**LTB4**

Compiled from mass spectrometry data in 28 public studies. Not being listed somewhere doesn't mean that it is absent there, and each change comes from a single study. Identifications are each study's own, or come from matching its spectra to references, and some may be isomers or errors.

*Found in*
• blood plasma (Homo sapiens) | 6 studies
• blood serum (Mus musculus) | 4 studies
• blood plasma (Mus musculus) | 3 studies
• blood plasma (Capra hircus) | 1 study
• colon mucosa (Homo sapiens) | 1 study
• amniotic fluid (Homo sapiens) | 1 study
• cerebrospinal fluid (Homo sapiens) | 1 study
• blood (Homo sapiens) | 1 study
• bronchoalveolar lavage fluid (Macaca mulatta) | 1 study
• cecal contents (Mus musculus) | 1 study
• kidney cortex (Mus musculus) | 1 study
• liver (Mus musculus) | 1 study
• spleen (Mus musculus) | 1 study
• adipose tissue (Ovis aries) | 1 study
• pulmonary artery (Ovis aries) | 1 study
• uterine artery (Ovis aries) | 1 study
• colon (Rattus norvegicus) | 1 study
• heart (Rattus norvegicus) | 1 study
• lung (Rattus norvegicus) | 1 study

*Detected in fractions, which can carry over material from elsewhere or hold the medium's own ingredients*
• bone marrow-derived macrophages, culture medium (Mus musculus) | 1 study

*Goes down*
• EPA-FFA vs control diet [tumor-adjacent normal colon of male F344 Pirc rats]: 7.5-fold (n=7)
• low-dose TP-252 vs control diet [tumor-adjacent normal colon of male F344 Pirc rats]: 5.3-fold (n=7)
• high-dose TP-252 vs control diet [tumor-adjacent normal colon of male F344 Pirc rats]: 4.6-fold (n=7)
• high-dose TP-252 plus naproxen vs control diet [tumor-adjacent normal colon of male F344 Pirc rats]: 6.2-fold (n=7)